# Protein abundance in wild-type human A375 melanoma cells (rows 1–518 of 4665)

A375 is a widely used human melanoma cell line derived from a skin tumour. This page describes the whole-cell proteome of wild-type control clones from a study on tRNA wybutosine synthesis (TYW2). The proteome was measured by label-free mass spectrometry.

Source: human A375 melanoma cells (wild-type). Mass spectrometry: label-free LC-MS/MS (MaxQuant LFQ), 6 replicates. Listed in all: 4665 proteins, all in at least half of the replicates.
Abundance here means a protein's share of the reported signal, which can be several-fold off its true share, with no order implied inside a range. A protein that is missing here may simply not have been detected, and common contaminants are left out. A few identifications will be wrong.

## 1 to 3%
Symbol,Description
ACTG1,"Actin, cytoplasmic 2"
EEF1A1/EEF1A1P5,Elongation factor 1-alpha 1
ENO1,Alpha-enolase
GAPDH,Glyceraldehyde-3-phosphate dehydrogenase
H2AC20/H2AC18,Histone H2A type 2-C
H2BC14/H2BC15/H2BC9/…,Histone H2B type 1-M
H4C1,Histone H4

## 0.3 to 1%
Gene name,Protein
ACTA1/ACTC1/ACTA2/…,"Actin, alpha skeletal muscle"
ACTB,"Actin, cytoplasmic 1"
ALDOA,Fructose-bisphosphate aldolase A
ANXA1,Annexin A1
CFL1,Cofilin-1
H1-4,Histone H1.4
H3C15,Histone H3.2
HNRNPA1/HNRNPA1L2,Heterogeneous nuclear ribonucleoprotein A1
HNRNPA2B1,Heterogeneous nuclear ribonucleoproteins A2/B1
HNRNPC,Heterogeneous nuclear ribonucleoproteins C1/C2
HNRNPK,Heterogeneous nuclear ribonucleoprotein K
HSP90AA1,Heat shock protein HSP 90-alpha
HSP90AB1,Heat shock protein HSP 90-beta
HSPA6/HSPA7,Heat shock 70 kDa protein 6
HSPA8,Heat shock cognate 71 kDa protein
HSPD1,"60 kDa heat shock protein, mitochondrial"
HSPE1,"10 kDa heat shock protein, mitochondrial"
LDHA,L-lactate dehydrogenase A chain
LDHB,L-lactate dehydrogenase B chain
MDH2,"Malate dehydrogenase, mitochondrial"
NCL,Nucleolin
NME2,Nucleoside diphosphate kinase B
NPM1,Nucleophosmin
PFN1,Profilin-1
PGK1,Phosphoglycerate kinase 1
PKM,Pyruvate kinase PKM
PPIA,Peptidyl-prolyl cis-trans isomerase A
PRDX1,Peroxiredoxin-1
RPL18,Large ribosomal subunit protein eL18
RPS27A/UBA52/UBB/…,Ubiquitin-ribosomal protein eS31 fusion protein
TKT,Transketolase
TPI1,Triosephosphate isomerase
TUBA1B,Tubulin alpha-1B chain
TUBB,Tubulin beta chain
TUBB4B,Tubulin beta-4B chain
VIM,Vimentin
YWHAE,14-3-3 protein epsilon

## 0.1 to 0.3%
Gene,Description
ACTN4,Alpha-actinin-4
AHNAK,Neuroblast differentiation-associated protein AHNAK
AIFM2,Ferroptosis suppressor protein 1
AKR1B10,Aldo-keto reductase family 1 member B10
ALDH1A1,Aldehyde dehydrogenase 1A1
ALDOC,Fructose-bisphosphate aldolase C
ANXA2/ANXA2P2,Annexin A2
ARF1/ARF3,ADP-ribosylation factor 1
ARHGDIA,Rho GDP-dissociation inhibitor 1
ATP5F1A,"ATP synthase F(1) complex subunit alpha, mitochondrial"
ATP5F1B,"ATP synthase F(1) complex subunit beta, mitochondrial"
C1QBP,"Complement component 1 Q subcomponent-binding protein, mitochondrial"
CALM3/CALM2/CALM1,Calmodulin-3
CALR,Calreticulin
CAP1,Adenylyl cyclase-associated protein 1
CCT2,T-complex protein 1 subunit beta
CCT3,T-complex protein 1 subunit gamma
CCT4,T-complex protein 1 subunit delta
CCT6A,T-complex protein 1 subunit zeta
CCT8,T-complex protein 1 subunit theta
CLIC1,Chloride intracellular channel protein 1
CLTC,Clathrin heavy chain 1
CSE1L,Exportin-2
DDX39B,Spliceosome RNA helicase DDX39B
DHX9,ATP-dependent RNA helicase A
EEF1B2,Elongation factor 1-beta
EEF1G,Elongation factor 1-gamma
EEF2,Elongation factor 2
EIF4A1,Eukaryotic initiation factor 4A-I
EIF5A/EIF5AL1,Eukaryotic translation initiation factor 5A-1
FAU,Ubiquitin-like FUBI-ribosomal protein eS30 fusion protein
GANAB,Neutral alpha-glucosidase AB
GPI,Glucose-6-phosphate isomerase
GSTP1,Glutathione S-transferase P
H1-2,Histone H1.2
H2BC21/H2BC3/H2BC17/…,Histone H2B type 2-E
HMGB1/HMGB1P1,High mobility group protein B1
HNRNPA0,Heterogeneous nuclear ribonucleoprotein A0
HNRNPD,Heterogeneous nuclear ribonucleoprotein D0
HNRNPH1,Heterogeneous nuclear ribonucleoprotein H
HNRNPL,Heterogeneous nuclear ribonucleoprotein L
HNRNPM,Heterogeneous nuclear ribonucleoprotein M
HNRNPR,Heterogeneous nuclear ribonucleoprotein R
HNRNPU,Heterogeneous nuclear ribonucleoprotein U
HSP90B1,Endoplasmin
HSPA1A/HSPA1B,Heat shock 70 kDa protein 1A
HSPA5,Endoplasmic reticulum chaperone BiP
HSPA9,"Stress-70 protein, mitochondrial"
HSPB1,Heat shock protein beta-1
IMPDH2,Inosine-5'-monophosphate dehydrogenase 2
KRT18,"Keratin, type I cytoskeletal 18"
KRT8,"Keratin, type II cytoskeletal 8"
LGALS1,Galectin-1
LMNA,Prelamin-A/C
MAGEA4,Melanoma-associated antigen 4
MDH1,"Malate dehydrogenase, cytoplasmic"
MSN,Moesin
MYO1C,Unconventional myosin-Ic
NAP1L1,Nucleosome assembly protein 1-like 1
NME1,Nucleoside diphosphate kinase A
P4HB,Protein disulfide-isomerase
PA2G4,Proliferation-associated protein 2G4
PARK7,Parkinson disease protein 7
PCBP1,Poly(rC)-binding protein 1
PCBP2,Poly(rC)-binding protein 2
PDIA3,Protein disulfide-isomerase A3
PGAM1,Phosphoglycerate mutase 1
PHB2,Prohibitin-2
PHGDH,D-3-phosphoglycerate dehydrogenase
PPIB,Peptidyl-prolyl cis-trans isomerase B
PRDX6,Peroxiredoxin-6
PTBP1,Polypyrimidine tract-binding protein 1
RAB1A,Ras-related protein Rab-1A
RACK1,Small ribosomal subunit protein RACK1
RAN,GTP-binding nuclear protein Ran
RPL10,Large ribosomal subunit protein uL16
RPL10A,Large ribosomal subunit protein uL1
RPL11,Large ribosomal subunit protein uL5
RPL12,Large ribosomal subunit protein uL11
RPL13,Large ribosomal subunit protein eL13
RPL13A,Large ribosomal subunit protein uL13
RPL14,Large ribosomal subunit protein eL14
RPL17,Large ribosomal subunit protein uL22
RPL21,Large ribosomal subunit protein eL21
RPL22,Large ribosomal subunit protein eL22
RPL23,Large ribosomal subunit protein uL14
RPL23A,Large ribosomal subunit protein uL23
RPL24,Large ribosomal subunit protein eL24
RPL27,Large ribosomal subunit protein eL27
RPL27A,Large ribosomal subunit protein uL15
RPL29,Large ribosomal subunit protein eL29
RPL3,Large ribosomal subunit protein uL3
RPL31,Large ribosomal subunit protein eL31
RPL35,Large ribosomal subunit protein uL29
RPL4,Large ribosomal subunit protein uL4
RPL5,Large ribosomal subunit protein uL18
RPL6,Large ribosomal subunit protein eL6
RPL7,Large ribosomal subunit protein uL30
RPL7A,Large ribosomal subunit protein eL8
RPL8,Large ribosomal subunit protein uL2
RPL9,Large ribosomal subunit protein uL6
RPLP0/RPLP0P6,Large ribosomal subunit protein uL10
RPS11,Small ribosomal subunit protein uS17
RPS12,Small ribosomal subunit protein eS12
RPS13,Small ribosomal subunit protein uS15
RPS16,Small ribosomal subunit protein uS9
RPS17,Small ribosomal subunit protein eS17
RPS18,Small ribosomal subunit protein uS13
RPS2,Small ribosomal subunit protein uS5
RPS20,Small ribosomal subunit protein uS10
RPS23,Small ribosomal subunit protein uS12
RPS24,Small ribosomal subunit protein eS24
RPS25,Small ribosomal subunit protein eS25
RPS26/RPS26P11,Small ribosomal subunit protein eS26
RPS28,Small ribosomal subunit protein eS28
RPS3,Small ribosomal subunit protein uS3
RPS3A,Small ribosomal subunit protein eS1
RPS4X,"Small ribosomal subunit protein eS4, X isoform"
RPS5,Small ribosomal subunit protein uS7
RPS6,Small ribosomal subunit protein eS6
RPS7,Small ribosomal subunit protein eS7
RPS8,Small ribosomal subunit protein eS8
RPS9,Small ribosomal subunit protein uS4
RPSA/RPSA2,Small ribosomal subunit protein uS2
RUVBL1,RuvB-like 1
SERBP1,SERPINE1 mRNA-binding protein 1
SET,Protein SET
SFPQ,"Splicing factor, proline- and glutamine-rich"
SLC25A5,ADP/ATP translocase 2
SRSF3,Serine/arginine-rich splicing factor 3
STIP1,Stress-induced-phosphoprotein 1
TPT1,Translationally-controlled tumor protein
TUBA1A/TUBA3D/TUBA3C/…,Tubulin alpha-1A chain
TUBA1C,Tubulin alpha-1C chain
TUBB8,Tubulin beta-8 chain
TUFM,"Elongation factor Tu, mitochondrial"
TXN,Thioredoxin
UBA1,Ubiquitin-like modifier-activating enzyme 1
VCP,Transitional endoplasmic reticulum ATPase
VDAC1,Non-selective voltage-gated ion channel VDAC1
YWHAZ,14-3-3 protein zeta/delta

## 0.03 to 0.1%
Symbol,Name
AARS1,"Alanine--tRNA ligase, cytoplasmic"
ABHD14B,Putative protein-lysine deacylase ABHD14B
ACADVL,"Very long-chain specific acyl-CoA dehydrogenase, mitochondrial"
ACLY,ATP-citrate synthase
ACOT7,Cytosolic acyl coenzyme A thioester hydrolase
ACSL3,Fatty acid CoA ligase Acsl3
ACTN1,Alpha-actinin-1
ACTR1A,Alpha-centractin
ACTR3,Actin-related protein 3
ADH5,Alcohol dehydrogenase class-3
AHCY,Adenosylhomocysteinase
AHSA1,Activator of 90 kDa heat shock protein ATPase homolog 1
AKR1A1,Aldo-keto reductase family 1 member A1
AKR1B1,Aldo-keto reductase family 1 member B1
AKR1C3,Aldo-keto reductase family 1 member C3
ALDH1A3,Retinaldehyde dehydrogenase 3
ALYREF,THO complex subunit 4
ANP32A,Acidic leucine-rich nuclear phosphoprotein 32 family member A
ANP32B,Acidic leucine-rich nuclear phosphoprotein 32 family member B
ANXA5,Annexin A5
ANXA6,Annexin A6
ARF4,ADP-ribosylation factor 4
ATIC,Bifunctional purine biosynthesis protein ATIC
ATP1A1,Sodium/potassium-transporting ATPase subunit alpha-1
ATP5F1C,"ATP synthase F(1) complex subunit gamma, mitochondrial"
BANF1,Barrier-to-autointegration factor
BCCIP,BRCA2 and CDKN1A-interacting protein
BLMH,Bleomycin hydrolase
BRIX1,Ribosome biogenesis protein BRX1 homolog
BTF3,Transcription factor BTF3
BZW2,eIF5-mimic protein 1
CACYBP,Calcyclin-binding protein
CAND1,Cullin-associated NEDD8-dissociated protein 1
CANX,Calnexin
CAPNS1,Calpain small subunit 1
CAPZA1,F-actin-capping protein subunit alpha-1
CAPZB,F-actin-capping protein subunit beta
CAV1,Caveolin-1
CAVIN1,Caveolae-associated protein 1
CBR1,Carbonyl reductase [NADPH] 1
CBX3,Chromobox protein homolog 3
CCT5,T-complex protein 1 subunit epsilon
CCT7,T-complex protein 1 subunit eta
CD44,CD44 antigen
CD63,CD63 antigen
CDC37,Hsp90 co-chaperone Cdc37
CKB,Creatine kinase B-type
CLIC4,Chloride intracellular channel protein 4
COTL1,Coactosin-like protein
COX4I1,"Cytochrome c oxidase subunit 4 isoform 1, mitochondrial"
CPNE3,Copine-3
CS,"Citrate synthase, mitochondrial"
CYB5B,Cytochrome b5 type B
CYB5R3,NADH-cytochrome b5 reductase 3
CYCS,Cytochrome c
DARS1,"Aspartate--tRNA ligase, cytoplasmic"
DDOST,Dolichyl-diphosphooligosaccharide--protein glycosyltransferase 48 kDa subunit
DDX1,ATP-dependent RNA helicase DDX1
DDX21,Nucleolar RNA helicase 2
DDX39A,ATP-dependent RNA helicase DDX39A
DDX3X,ATP-dependent RNA helicase DDX3X
DDX5,Probable ATP-dependent RNA helicase DDX5
DHX15,ATP-dependent RNA helicase DHX15
DLD,"Dihydrolipoyl dehydrogenase, mitochondrial"
DPYSL2,Dihydropyrimidinase-related protein 2
DSTN,Destrin
DUT,"Deoxyuridine 5'-triphosphate nucleotidohydrolase, mitochondrial"
ECHS1,"Enoyl-CoA hydratase, mitochondrial"
EEF1D,Elongation factor 1-delta
EIF2S3/EIF2S3B,Eukaryotic translation initiation factor 2 subunit 3
EIF3A,Eukaryotic translation initiation factor 3 subunit A
EIF3B,Eukaryotic translation initiation factor 3 subunit B
EIF3C/EIF3CL,Eukaryotic translation initiation factor 3 subunit C
EIF3D,Eukaryotic translation initiation factor 3 subunit D
EIF3G,Eukaryotic translation initiation factor 3 subunit G
EIF3I,Eukaryotic translation initiation factor 3 subunit I
EIF4A3,Eukaryotic initiation factor 4A-III
EIF4H,Eukaryotic translation initiation factor 4H
EIF6,Eukaryotic translation initiation factor 6
ELAVL1,ELAV-like protein 1
ELOC,Elongin-C
EPRS1,Bifunctional glutamate/proline--tRNA ligase
ERP29,Endoplasmic reticulum resident protein 29
ETF1,Eukaryotic peptide chain release factor subunit 1
ETFA,"Electron transfer flavoprotein subunit alpha, mitochondrial"
ETFB,Electron transfer flavoprotein subunit beta
FASN,Fatty acid synthase
FBL,rRNA 2'-O-methyltransferase fibrillarin
FEN1,Flap endonuclease 1
FH,"Fumarate hydratase, mitochondrial"
FKBP1A,Peptidyl-prolyl cis-trans isomerase FKBP1A
FKBP3,Peptidyl-prolyl cis-trans isomerase FKBP3
FKBP4,Peptidyl-prolyl cis-trans isomerase FKBP4
FLNA,Filamin-A
FLNB,Filamin-B
FSCN1,Fascin
FUBP1,Far upstream element-binding protein 1
FUS,RNA-binding protein FUS
G3BP1,Ras GTPase-activating protein-binding protein 1
G6PD,Glucose-6-phosphate 1-dehydrogenase
GARS1,Glycine--tRNA ligase
GART,Trifunctional purine biosynthetic protein adenosine-3
GDI2,Rab GDP dissociation inhibitor beta
GLRX3,Glutaredoxin-3
GLUD1/GLUD2,"Glutamate dehydrogenase 1, mitochondrial"
GMPS,GMP synthase [glutamine-hydrolyzing]
GNAS,Guanine nucleotide-binding protein G(s) subunit alpha isoforms short
GNB2,Guanine nucleotide-binding protein G(I)/G(S)/G(T) subunit beta-2
GOT2,"Aspartate aminotransferase, mitochondrial"
GSN,Gelsolin
GSTO1,Glutathione S-transferase omega-1
GTPBP1,GTP-binding protein 1
H1-3,Histone H1.3
H1-5,Histone H1.5
H2AZ2/H2AZ1,Histone H2A.V
HADHA,"Trifunctional enzyme subunit alpha, mitochondrial"
HARS1,"Histidine--tRNA ligase, cytoplasmic"
HDAC1,Histone deacetylase 1
HDGF,Hepatoma-derived growth factor
HDLBP,Vigilin
HMGB2,High mobility group protein B2
HNRNPA3,Heterogeneous nuclear ribonucleoprotein A3
HNRNPAB,Heterogeneous nuclear ribonucleoprotein A/B
HNRNPDL,Heterogeneous nuclear ribonucleoprotein D-like
HNRNPF,Heterogeneous nuclear ribonucleoprotein F
HNRNPH3,Heterogeneous nuclear ribonucleoprotein H3
HPRT1,Hypoxanthine-guanine phosphoribosyltransferase
HSD17B10,3-hydroxyacyl-CoA dehydrogenase type-2
HSPA4,Heat shock 70 kDa protein 4
HSPH1,Heat shock protein 105 kDa
HYOU1,Hypoxia up-regulated protein 1
IARS1,"Isoleucine--tRNA ligase, cytoplasmic"
IGF2BP1,Insulin-like growth factor 2 mRNA-binding protein 1
ILF2,Interleukin enhancer-binding factor 2
ILF3,Interleukin enhancer-binding factor 3
INTS6,Integrator complex subunit 6
IPO5,Importin-5
IQGAP1,Ras GTPase-activating-like protein IQGAP1
KARS1,Lysine--tRNA ligase
KATNAL2,Katanin p60 ATPase-containing subunit A-like 2
KHDRBS1,"KH domain-containing, RNA-binding, signal transduction-associated protein 1"
KHSRP,Far upstream element-binding protein 2
KPNB1,Importin subunit beta-1
LMNB1,Lamin-B1
LRPPRC,"Leucine-rich PPR motif-containing protein, mitochondrial"
LRRC59,Leucine-rich repeat-containing protein 59
MACROH2A1,Core histone macro-H2A.1
MAGOHB,Protein mago nashi homolog 2
MAP4,Microtubule-associated protein 4
MAT2A,S-adenosylmethionine synthase isoform type-2
MATR3,Matrin-3
MCM5,DNA replication licensing factor MCM5
MIF,Macrophage migration inhibitory factor
MT-CO2,Cytochrome c oxidase subunit 2
MTAP,S-methyl-5'-thioadenosine phosphorylase
MTHFD1,"C-1-tetrahydrofolate synthase, cytoplasmic"
MYDGF,Myeloid-derived growth factor
MYH9,Myosin-9
MYL12A/MYL12B/MYL9,Myosin regulatory light chain 12A
MYL6,Myosin light polypeptide 6
NACA,Nascent polypeptide-associated complex subunit alpha
NAMPT,Nicotinamide phosphoribosyltransferase
NASP,Nuclear autoantigenic sperm protein
NIN,Ninein
NONO,Non-POU domain-containing octamer-binding protein
NPM3,Nucleoplasmin-3
NQO1,NAD(P)H dehydrogenase [quinone] 1
NUDC,Nuclear migration protein nudC
PABPC1,Polyadenylate-binding protein 1
PABPC4,Polyadenylate-binding protein 4
PAFAH1B2,Platelet-activating factor acetylhydrolase IB subunit alpha2
PAICS,Bifunctional phosphoribosylaminoimidazole carboxylase/phosphoribosylaminoimidazole succinocarboxamide synthetase
PARP1,Poly [ADP-ribose] polymerase 1
PCNA,Proliferating cell nuclear antigen
PDIA4,Protein disulfide-isomerase A4
PDIA6,Protein disulfide-isomerase A6
PEBP1,Phosphatidylethanolamine-binding protein 1
PFKP,"ATP-dependent 6-phosphofructokinase, platelet type"
PGD,"6-phosphogluconate dehydrogenase, decarboxylating"
PHB1,Prohibitin 1
PLEC,Plectin
PPP2CB,Serine/threonine-protein phosphatase 2A catalytic subunit beta isoform
PRDX2,Peroxiredoxin-2
PRDX3,"Thioredoxin-dependent peroxide reductase, mitochondrial"
PRDX4,Peroxiredoxin-4
PRDX5,"Peroxiredoxin-5, mitochondrial"
PRKCSH,Glucosidase 2 subunit beta
PRKDC,DNA-dependent protein kinase catalytic subunit
PRMT1,Protein arginine N-methyltransferase 1
PRPF19,Pre-mRNA-processing factor 19
PRPS1,Ribose-phosphate pyrophosphokinase 1
PSAT1,Phosphoserine aminotransferase
PSIP1,PC4 and SFRS1-interacting protein
PSMA1,Proteasome subunit alpha type-1
PSMA2,Proteasome subunit alpha type-2
PSMA3,Proteasome subunit alpha type-3
PSMA4,Proteasome subunit alpha type-4
PSMA5,Proteasome subunit alpha type-5
PSMA6,Proteasome subunit alpha type-6
PSMA7,Proteasome subunit alpha type-7
PSMB1,Proteasome subunit beta type-1
PSMB3,Proteasome subunit beta type-3
PSMB4,Proteasome subunit beta type-4
PSMB5,Proteasome subunit beta type-5
PSMB6,Proteasome subunit beta type-6
PSMC5,26S proteasome regulatory subunit 8
PSMD1,26S proteasome non-ATPase regulatory subunit 1
PSMD11,26S proteasome non-ATPase regulatory subunit 11
PSMD13,26S proteasome non-ATPase regulatory subunit 13
PSMD2,26S proteasome non-ATPase regulatory subunit 2
PSMD3,26S proteasome non-ATPase regulatory subunit 3
PSMD4,26S proteasome non-ATPase regulatory subunit 4
PSMD6,26S proteasome non-ATPase regulatory subunit 6
PSME3,Proteasome activator complex subunit 3
PSPC1,Paraspeckle component 1
PTGES3,Prostaglandin E synthase 3
PYGB,"Glycogen phosphorylase, brain form"
RAB11B,Ras-related protein Rab-11B
RAB1B,Ras-related protein Rab-1B
RAB5C,Ras-related protein Rab-5C
RAB6A,Ras-related protein Rab-6A
RAB7A,Ras-related protein Rab-7a
RAD23B,UV excision repair protein RAD23 homolog B
RANBP1,Ran-specific GTPase-activating protein
RAP1B/RAP1BL,Ras-related protein Rap-1b
RARS1,"Arginine--tRNA ligase, cytoplasmic"
RBBP4,Histone-binding protein RBBP4
RBBP7,Histone-binding protein RBBP7
RBM8A,RNA-binding protein 8A
RBMX,"RNA-binding motif protein, X chromosome"
RCC2,Protein RCC2
RECQL,ATP-dependent DNA helicase Q1
RHOA,Transforming protein RhoA
RNF213,E3 ubiquitin-protein ligase RNF213
RPL15,Large ribosomal subunit protein eL15
RPL18A,Large ribosomal subunit protein eL20
RPL19,Large ribosomal subunit protein eL19
RPL26,Large ribosomal subunit protein uL24
RPL28,Large ribosomal subunit protein eL28
RPL30,Large ribosomal subunit protein eL30
RPL32,Large ribosomal subunit protein eL32
RPL34,Large ribosomal subunit protein eL34
RPL35A,Large ribosomal subunit protein eL33
RPL36,Large ribosomal subunit protein eL36
RPL37A,Large ribosomal subunit protein eL43
RPL38,Large ribosomal subunit protein eL38
RPLP2,Large ribosomal subunit protein P2
RPN1,Dolichyl-diphosphooligosaccharide--protein glycosyltransferase subunit 1
RPN2,Dolichyl-diphosphooligosaccharide--protein glycosyltransferase subunit 2
RPS10,Small ribosomal subunit protein eS10
RPS14,Small ribosomal subunit protein uS11
RPS15,Small ribosomal subunit protein uS19
RPS15A,Small ribosomal subunit protein uS8
RPS19,Small ribosomal subunit protein eS19
RPS21,Small ribosomal subunit protein eS21
RPS27,Small ribosomal subunit protein eS27
RSL1D1,Ribosomal L1 domain-containing protein 1
RTN3,Reticulon-3
RUVBL2,RuvB-like 2
S100A10,Protein S100-A10
SAE1,SUMO-activating enzyme subunit 1
SAR1A,Small COPII coat GTPase SAR1A
SARS1,"Serine--tRNA ligase, cytoplasmic"
SEC13,Protein SEC13 homolog
SEPTIN2,Septin-2
SEPTIN7,Septin-7
SERPINH1,Serpin H1
SF3B1,Splicing factor 3B subunit 1
SF3B3,Splicing factor 3B subunit 3
SH3BGRL3,SH3 domain-binding glutamic acid-rich-like protein 3
SHMT2,"Serine hydroxymethyltransferase, mitochondrial"
SLC25A3,Solute carrier family 25 member 3
SLC25A6,ADP/ATP translocase 3
SLC3A2,Amino acid transporter heavy chain SLC3A2
SND1,Staphylococcal nuclease domain-containing protein 1
SNRNP200,U5 small nuclear ribonucleoprotein 200 kDa helicase
SNRPB/SNRPN,Small nuclear ribonucleoprotein-associated proteins B and B'
SNRPD1,Small nuclear ribonucleoprotein Sm D1
SNRPD3,Small nuclear ribonucleoprotein Sm D3
SNRPE,Small nuclear ribonucleoprotein E
SOD1,Superoxide dismutase [Cu-Zn]
SPTAN1,"Spectrin alpha chain, non-erythrocytic 1"
SRP14,Signal recognition particle 14 kDa protein
SRSF1,Serine/arginine-rich splicing factor 1
SRSF2,Serine/arginine-rich splicing factor 2
SRSF6,Serine/arginine-rich splicing factor 6
SRSF7,Serine/arginine-rich splicing factor 7
SSB,Lupus La protein
SSBP1,"Single-stranded DNA-binding protein, mitochondrial"
SSRP1,FACT complex subunit SSRP1
ST13/ST13P5/ST13P4,Hsc70-interacting protein
STMN1,Stathmin
STRAP,Serine-threonine kinase receptor-associated protein
SUB1,Activated RNA polymerase II transcriptional coactivator p15
SUGT1,Protein SGT1 homolog
SUMO1,Small ubiquitin-related modifier 1
SUMO2,Small ubiquitin-related modifier 2
SYNCRIP,Heterogeneous nuclear ribonucleoprotein Q
TAF15,TATA-binding protein-associated factor 2N
TAGLN2,Transgelin-2
TARS1,"Threonine--tRNA ligase 1, cytoplasmic"
TCP1,T-complex protein 1 subunit alpha
TFRC,Transferrin receptor protein 1
TLN1,Talin-1
TMED10,Transmembrane emp24 domain-containing protein 10
TMPO,"Lamina-associated polypeptide 2, isoform alpha"
TPM3,Tropomyosin alpha-3 chain
TRIM28,Transcription intermediary factor 1-beta
TUBB2B,Tubulin beta-2B chain
TUBB3,Tubulin beta-3 chain
TUBB6,Tubulin beta-6 chain
TXNDC17,Thioredoxin domain-containing protein 17
TXNDC5,Thioredoxin domain-containing protein 5
TXNRD1,"Thioredoxin reductase 1, cytoplasmic"
U2AF1/U2AF1L4,Splicing factor U2AF 35 kDa subunit
U2AF2,Splicing factor U2AF 65 kDa subunit
UBE2D3/UBE2D2,Ubiquitin-conjugating enzyme E2 D3
UBE2N/UBE2NL,Ubiquitin-conjugating enzyme E2 N
UQCRC1,"Cytochrome b-c1 complex subunit 1, mitochondrial"
UTP20,Small subunit processome component 20 homolog
VDAC2,Non-selective voltage-gated ion channel VDAC2
VPS16,Vacuolar protein sorting-associated protein 16 homolog
VPS18,Vacuolar protein sorting-associated protein 18 homolog
WARS1,"Tryptophan--tRNA ligase, cytoplasmic"
WDR1,WD repeat-containing protein 1
XPO1,Exportin-1
XRCC5,X-ray repair cross-complementing protein 5
XRCC6,X-ray repair cross-complementing protein 6
YARS1,"Tyrosine--tRNA ligase, cytoplasmic"
YBX1,Y-box-binding protein 1
YWHAB,14-3-3 protein beta/alpha
YWHAG,14-3-3 protein gamma
YWHAQ,14-3-3 protein theta

The most abundant proteins are cytoskeletal actins and tubulins, core histones, translation elongation factor EEF1A1 and glycolytic enzymes such as GAPDH, enolase, pyruvate kinase and aldolase, as expected for a rapidly dividing cell line. Vimentin ranks high, which fits the mesenchymal character of melanoma cells.